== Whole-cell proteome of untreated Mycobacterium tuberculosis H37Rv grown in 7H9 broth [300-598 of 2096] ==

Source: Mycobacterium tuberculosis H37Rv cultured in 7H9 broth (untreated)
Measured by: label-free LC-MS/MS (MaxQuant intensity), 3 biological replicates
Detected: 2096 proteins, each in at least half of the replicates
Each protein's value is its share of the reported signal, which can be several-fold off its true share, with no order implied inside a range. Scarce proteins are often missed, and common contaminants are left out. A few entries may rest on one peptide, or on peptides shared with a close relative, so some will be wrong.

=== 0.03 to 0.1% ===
Biotin-dependent acetyl-/propionyl-coenzyme A carboxylase beta6 subunit (accD6); Acetyl-coenzyme A synthetase (acsA); Alkyl hydroperoxide reductase AhpD (ahpD); Alanine dehydrogenase (ald); Putative amidase AmiC (amiC); Arginine deiminase (arcA); Argininosuccinate synthase (argG); Arginine--tRNA ligase (argS); Chorismate synthase (aroC); Aspartate-semialdehyde dehydrogenase (asd); ATPase BagA (bagA); Putative peroxiredoxin Rv2521 (bcp); Dihydrolipoyllysine-residue acyltransferase component of branched-chain alpha-ketoacid dehydrogenase complex (bkdC); Bacterial proteasome activator (bpa); Carbamoyl phosphate synthase large chain (carB); TRK system potassium uptake protein CeoB (ceoB); Putative glyoxylase CFP32 (cfp32); Putative citrate synthase 2 (citA); Coenzyme A biosynthesis bifunctional protein CoaBC (coaBC); Probable cold shock-like protein B CspB (cspB); Probable cytochrome c oxidase subunit 1 (ctaD); O-acetylserine sulfhydrylase (cysK1); 3'-phosphoadenosine 5'-phosphate phosphatase (cysQ); Cysteine--tRNA ligase (cysS); 4-hydroxy-tetrahydrodipicolinate synthase (dapA); 4-hydroxy-tetrahydrodipicolinate reductase (dapB).
Haloalkane dehalogenase 3 (dhaA); DNA polymerase III subunit gamma/tau (dnaX); Pup deamidase/depupylase (dop); ESX-1 secretion system protein EccA1 (eccA1); ESX-1 secretion system protein EccCb1 (eccCb1); ESX-3 secretion system protein EccD3 (eccD3); ESX-5 secretion system protein EccD5 (eccD5); ESX-3 secretion system protein EccE3 (eccE3); Probable enoyl-CoA hydratase EchA1 (enoyl hydrase) (unsaturated acyl-CoA hydratase) (crotonase) (echA1); Probable enoyl-CoA hydratase EchA16 (enoyl hydrase) (unsaturated acyl-CoA hydratase) (crotonase) (echA16); Probable enoyl-CoA hydratase EchA8 (echA8); Probable endonuclease 4 (end); Probable oxidoreductase EphD (ephD); ESX-1 secretion-associated protein EspA (espA); ESX-1 secretion-associated protein EspB (espB); ESX-1 secretion-associated protein EspD (espD); ESX-1 secretion-associated protein EspF (espF); ESX-5 secretion-associated protein EspG5 (espG5); ESX-1 secretion-associated protein EspK (espK); ESX-1 secretion-associated protein EspL (espL); 6 kDa early secretory antigenic target (esxA); ESAT-6-like protein EsxO (esxO); FAD-containing monooxygenase EthA (ethA); Long-chain-fatty-acid--CoA ligase FadD13 (fadD13); Putative fatty-acid--CoA ligase FadD21 (fadD21); Putative fatty-acid--CoA ligase fadD25 (fadD25).
Probable fatty-acid-CoA ligase FadD36 (fatty-acid-CoA synthetase) (fatty-acid-CoA synthase) (fadD36); Probable acyl-CoA dehydrogenase FadE15 (fadE15); Probable acyl-CoA dehydrogenase FadE2 (fadE2); Possible acyl-CoA dehydrogenase FadE36 (fadE36); Diacylglycerol acyltransferase/mycolyltransferase Ag85B (fbpB); Diacylglycerol acyltransferase/mycolyltransferase Ag85C (fbpC); Ferredoxin (fdxA); Probable ferredoxin FdxC (fdxC); Signal recognition particle protein (ffh); F420-dependent glucose-6-phosphate dehydrogenase (fgd1); Bifunctional protein FolD (folD); Cell division ATP-binding protein FtsE (ftsE); ATP-dependent zinc metalloprotease FtsH (ftsH); Signal recognition particle receptor FtsY (ftsY); Cell division protein FtsZ (ftsZ); Putative succinate-semialdehyde dehydrogenase [NADP(+)] 2 (gabD2); Glutamyl-tRNA(Gln) amidotransferase subunit A (gatA); Aspartyl/glutamyl-tRNA(Asn/Gln) amidotransferase subunit B (gatB); Probable glycine dehydrogenase (decarboxylating) (gcvP); Aminomethyltransferase (gcvT); UDP-galactopyranose mutase (glf); Galactofuranosyltransferase GlfT2 (glfT2); Glutamine--fructose-6-phosphate aminotransferase [isomerizing] (glmS); Glutamine synthetase (glnA2); Glutamate synthase [NADPH] large chain (gltB); Glycine--tRNA ligase (glyQS).
GDP-D-mannose dehydratase GmdA (GDP-mannose 4 (gmdA); 2,3-bisphosphoglycerate-dependent phosphoglycerate mutase (gpmA); Nonaprenyl diphosphate synthase (grcC1); GMP synthase [glutamine-hydrolyzing] (guaA); Inosine-5'-monophosphate dehydrogenase (guaB); Uncharacterized oxidoreductase Rv3410c (guaB3); Probable uroporphyrin-III C-methyltransferase HemD (uroporphyrinogen III methylase) (urogen III methylase) (SUMT) (urogen III methylase) (UROM) (hemD); Glutamate-1-semialdehyde 2,1-aminomutase (hemL); Histidine--tRNA ligase (hisS); 3-hydroxyacyl-thioester dehydratase X (htdX); Dihydroxy-acid dehydratase (ilvD); Branched-chain-amino-acid aminotransferase (ilvE); Putative acetolactate synthase small subunit (ilvH); Translation initiation factor IF-1 (infA); 4-hydroxy-3-methylbut-2-en-1-yl diphosphate synthase (flavodoxin) (ispG); RNA-binding protein KhpA (khpA); Leucine--tRNA ligase (leuS); Carboxylic ester hydrolase LipN (lipN); Probable conserved lipoprotein LpqD (lpqD); Putative lipoprotein LpqE (lpqE); Probable conserved lipoprotein LpqG (lpqG); Lipoprotein LpqH (lpqH); Probable lipoprotein aminopeptidase LpqL (lpqL); Lipoprotein LprA (lprA); Lysine--tRNA ligase 1 (lysS1); 3-oxoacyl-[acyl-carrier-protein] reductase MabA (mabA).
Mannose-1-phosphate guanylyltransferase (manB); Methionine aminopeptidase 2 (map); 1,4-dihydroxy-2-naphthoyl-CoA synthase (menB); Heme oxygenase (mycobilin-producing) (mhuD); Methoxy mycolic acid synthase MmaA3 (mmaA3); Trehalose monomycolate exporter MmpL3 (mmpL3); moaB2; Probable adenylyltransferase/sulfurtransferase MoeZ (moeZ); Probable methanol dehydrogenase transcriptional regulatory protein MoxR2 (moxR2); Proteasome-associated ATPase (mpa); Transcriptional regulator MraZ (mraZ); Iron-sulfur cluster carrier protein (mrp); Carbonic anhydrase 2 (mtcA2); UDP-N-acetylmuramoyl-L-alanyl-D-glutamate--2,6-diaminopimelate ligase (murE); Probable peptidoglycan biosynthesis protein MviN (mviN); Quinolinate synthase (nadA); Nicotinate-nucleotide pyrophosphorylase [carboxylating] (nadC); Probable respiratory nitrate reductase (delta chain) NarJ (narJ); Nucleoside diphosphate kinase (ndkA); Ribonucleoside-diphosphate reductase subunit beta nrdF2 (nrdF2); NADH-quinone oxidoreductase subunit C (nuoC); NADH-quinone oxidoreductase subunit F (nuoF); NADH-quinone oxidoreductase subunit I (nuoI); Probable chromosome-partitioning protein ParB (parB); Probable pyruvate carboxylase Pca (pyruvic carboxylase) (pca); Probable poly(A) polymerase PcnA (polynucleotide adenylyltransferase) (NTP polymerase) (RNA adenylating enzyme) (poly(A) polymerase) (pcnA).
Probable serine protease PepA (serine proteinase) (MTB32A) (pepA); Probable cytoplasmic peptidase PepQ (pepQ); Glucose-6-phosphate isomerase (pgi); Phenylalanine--tRNA ligase beta subunit (pheT); Phosphate-specific transport system accessory protein PhoU homolog 2 (phoU2); Mycoketide-CoA synthase (pks12); Putative ligase Rv1013 (pks16); Phthioceranic/hydroxyphthioceranic acid synthase (pks2); Probable polyketide beta-ketoacyl synthase Pks4 (pks4); DNA polymerase I (polA); Polyphosphate kinase (ppk); Phenolphthiocerol/phthiocerol polyketide synthase subunit E (ppsE); Proline-rich antigen homolog (pra); Peptide chain release factor 2 (prfB); Proline--tRNA ligase (proS); Phosphate-binding protein PstS 2 (pstS2); Phosphate-binding protein PstS 3 (pstS3); Prokaryotic ubiquitin-like protein Pup (pup); Phosphoribosylaminoimidazole-succinocarboxamide synthase (purC); Bifunctional purine biosynthesis protein PurH (purH); Probable phosphoribosylformylglycinamidine CYCLO-ligase PurM (AIRS) (phosphoribosyl-aminoimidazole synthetase) (air synthase) (purM); Uridylate kinase (pyrH); Probable quinone reductase Qor (NADPH:quinone reductase) (zeta-crystallin homolog protein) (qor); Ribosome-binding factor A (rbfA); Probable ATP-dependent RNA helicase RhlE (rhlE); Riboflavin biosynthesis protein RibBA (ribBA).
Riboflavin biosynthesis protein RibD (ribD); Putative zinc metalloprotease Rip3 (rip3); dTDP-glucose 4,6-dehydratase (rmlB); Ribose-5-phosphate isomerase B (rpiB); Large ribosomal subunit protein uL5 (rplE); Large ribosomal subunit protein uL11 (rplK); Large ribosomal subunit protein uL13 (rplM); Large ribosomal subunit protein uL14 (rplN); Large ribosomal subunit protein uL15 (rplO); Large ribosomal subunit protein bL17 (rplQ); Large ribosomal subunit protein uL18 (rplR); Large ribosomal subunit protein bL21 (rplU); Large ribosomal subunit protein uL24 (rplX); Large ribosomal subunit protein bL27 (rpmA); Large ribosomal subunit protein uL30 (rpmD); Small ribosomal subunit protein uS11 (rpsK); Small ribosomal subunit protein uS15 (rpsO); Small ribosomal subunit protein bS18A (rpsR1); Small ribosomal subunit protein uS19 (rpsS); Small ribosomal subunit protein uS14B (rpsZ); Uncharacterized protein Rv0007 (Rv0007); Probable oxidoreductase (Rv0068); Uncharacterized protein Rv0080 (Rv0080); Putative S-adenosyl-L-methionine-dependent methyltransferase Rv0281 (Rv0281); Probable sulfatase (Rv0296c); Unknown protein (Rv0333).
Probable iron-sulfur-binding reductase (Rv0338c); Possible conserved secreted protein (Rv0383c); Possible secreted protein (Rv0394c); Putative glutamate--cysteine ligase 2 (Rv0433); UPF0336 protein Rv0504c (Rv0504c); Uncharacterized protein Rv0525 (Rv0525); Fatty acyl-CoA reductase Rv0547c (Rv0547c); Probable transcriptional regulatory protein (possibly ArsR-family) (Rv0576); Unknown protein (Rv0613c); Uncharacterized protein Rv0634A (Rv0634A); UPF0336 protein Rv0637 (Rv0637); Uncharacterized protein Rv0647c (Rv0647c); Carotenoid cleavage oxygenase (Rv0654); Putative ferredoxin reductase (Rv0688); GCN5-related N-acetyltransferase (Rv0730); Putative S-adenosyl-L-methionine-dependent methyltransferase Rv0731c (Rv0731c); Conserved protein (Rv0801); Conserved protein (Rv0925c); Uncharacterized protein Rv1109c (Rv1109c); Probable aminotransferase Rv1178 (Rv1178); Conserved protein (Rv1191); Conserved protein (Rv1194c); Uncharacterized protein Rv1324 (Rv1324); Probable conserved ATP-binding protein ABC transporter (Rv1463); F420H(2)-dependent quinone reductase Rv1558 (Rv1558); Phage shock protein A (IM30) (Rv1638A).
Hypothetical protein (Rv1680); ABC transporter ATP-binding/permease protein Rv1747 (Rv1747); Probable oxidoreductase (Rv1751); Probable reductase (Rv1869c); Conserved protein (Rv1871c); Conserved hypothetical protein (Rv1893); Conserved protein (Rv1919c); Conserved protein (Rv1978); Uncharacterized protein Rv2004c (Rv2004c); Conserved protein (Rv2054); Conserved protein (Rv2061c); F420H(2)-dependent biliverdin reductase (Rv2074); S-adenosylmethionine-dependent methyltransferase Rv2258c (Rv2258c); Putative diacyglycerol O-acyltransferase Rv2285 (Rv2285); Putative cystathionine beta-lyase (Rv2294); UPF0603 protein Rv2345 (Rv2345); Uncharacterized protein Rv2411c (Rv2411c); Probable conserved transmembrane protein (Rv2536); Uncharacterized ABC transporter permease Rv2563 (Rv2563); Uncharacterized ABC transporter ATP-binding protein Rv2564 (Rv2564); Uncharacterized protein Rv2581c (Rv2581c); dUTPase (Rv2699c); Possible conserved transmembrane alanine and glycine rich protein (Rv2721c); Conserved alanine and arginine rich protein (Rv2731); Probable short-chain type dehydrogenase/reductase (Rv2766c); Phthiodiolone/phenolphthiodiolone dimycocerosates ketoreductase (Rv2951c).
Protein Rv2993c (Rv2993c); Conserved hypothetical protein (Rv3076); Putative diacyglycerol O-acyltransferase Rv3087 (Rv3087); UPF0182 protein Rv3193c (Rv3193c); Possible transmembrane cation transporter (Rv3200c); Conserved protein (Rv3205c); Probable transmembrane carbonic anhydrase (carbonate dehydratase) (carbonic dehydratase) (Rv3273); 2-oxoadipate dioxygenase/decarboxylase (Rv3292); Conserved protein (Rv3311); Possible oxidoreductase (Rv3368c); Uncharacterized glycosyl hydrolase Rv3401 (Rv3401); Conserved protein (Rv3463); Unknown protein (Rv3489); Unknown protein (Rv3528c); Conserved hypothetical protein (Rv3651); Probable conserved transmembrane protein (Rv3669); DUF4177 domain-containing protein (Rv3678A); Conserved protein (Rv3699); Conserved protein (Rv3718c); Possible acyltransferase (Rv3816c); Conserved protein (Rv3850); Phosphoserine phosphatase SerB2 (serB2); ECF RNA polymerase sigma factor SigH (sigH); Chromosome partition protein Smc (smc); Superoxide dismutase [Cu-Zn] (sodC); Single-stranded DNA-binding protein (ssb).
Sec-independent protein translocase protein TatA (tatA); Thioesterase TesA (tesA); Phosphomethylpyrimidine synthase (thiC); Threonine synthase (thrC); Threonine--tRNA ligase (thrS); Triosephosphate isomerase (tpiA); Thiol peroxidase (tpx); Tryptophan synthase alpha chain (trpA); Tryptophan synthase beta chain (trpB); Anthranilate synthase component 1 (trpE); Valine--tRNA ligase (valS); Antitoxin VapB47 (vapB47); Probable cell division protein WhiA (whiA); Sec translocon accessory complex subunit YajC (yajC); Probable zinc metalloprotease Zmp1 (zmp1).

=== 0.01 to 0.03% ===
Biotin-dependent acetyl-/propionyl-coenzyme A carboxylase epsilon subunit (accE5); Adenosine 5'-phosphosulfate reductase (cysH); Bifunctional protein GlmU (glmU); Histidinol-phosphate aminotransferase (hisC); metC; Low molecular weight antigen MTB12 (mtb12); Serine/threonine-protein kinase PknB (pknB); Pyrroline-5-carboxylate reductase (proC); RNA polymerase-binding protein RbpA (rbpA); Probable conserved Mce associated membrane protein (Rv0175); Possible beta-1 (Rv0315); Probable dehydrogenase/reductase (Rv0439c); Uncharacterized protein Rv0479c (Rv0479c); Uncharacterized protein Rv0898c (Rv0898c); Unknown protein (Rv1006); Uncharacterized protein Rv1260 (Rv1260); Uncharacterized protein Rv2229c (Rv2229c); Conserved protein (Rv3046c); Conserved protein (Rv3256c); Beta-phosphoglucomutase (Rv3400); Conserved protein (Rv3683); Probable conserved membrane protein (Rv3888c); Protein translocase subunit SecY (secY); Serine--tRNA ligase (serS).